# Arabidopsis thaliana DAA1 – P-loop containing nucleoside triphosphate hydrolases superfamily protein

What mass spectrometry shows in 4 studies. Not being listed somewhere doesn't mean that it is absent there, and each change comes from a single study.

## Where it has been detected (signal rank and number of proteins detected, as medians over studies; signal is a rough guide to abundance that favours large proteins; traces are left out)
seed  rank 820 of 4600 (2 studies, 760 to 870)
whole plant  rank 3500 of 10000 (1 study)

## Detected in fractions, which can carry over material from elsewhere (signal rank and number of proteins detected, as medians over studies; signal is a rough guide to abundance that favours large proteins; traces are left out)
seed, polysomes  rank 1000 of 5300 (1 study)
seed, monosomes  rank 1500 of 6300 (1 study)